# F26G5_50 (At3g44100) in Arabidopsis thaliana

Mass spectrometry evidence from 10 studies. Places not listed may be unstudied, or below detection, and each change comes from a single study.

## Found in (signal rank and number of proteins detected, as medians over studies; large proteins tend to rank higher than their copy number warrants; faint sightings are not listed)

  seed: #120 of 4600 (2 studies, 48 to 200)
  mature pollen: #570 of 3700 (1 study)
  leaf trichomes: #430 of 940 (1 study)
  leaf: #640 of 1700 (4 studies, 69 to 1000)

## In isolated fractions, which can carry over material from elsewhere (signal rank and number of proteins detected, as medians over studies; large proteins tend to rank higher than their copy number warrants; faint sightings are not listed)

  seed, polysomes: #97 of 5300 (1 study)
  seed, monosomes: #150 of 6300 (1 study)
  leaf apoplast, apoplastic fluid (Arabidopsis thaliana with Albugo candida): #290 of 2000 (1 study)
  leaf apoplast, apoplastic fluid: #310 of 1800 (1 study)
  leaf apoplast, apoplastic fluid (Arabidopsis thaliana with Albugo laibachii): #340 of 2000 (1 study)

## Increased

  var1-1 mutant vs wild type, under cold stress at 12 °C — whole Arabidopsis thaliana plants — 1.8x (n=3)

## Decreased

  48 h vs 26 h after imbibition — seeds of Arabidopsis thaliana Col-0 — 2.3x (n=3)

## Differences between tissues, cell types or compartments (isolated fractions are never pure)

  purified trichomes vs trichome-depleted leaf — Arabidopsis thaliana — 6.2x lower (n=4)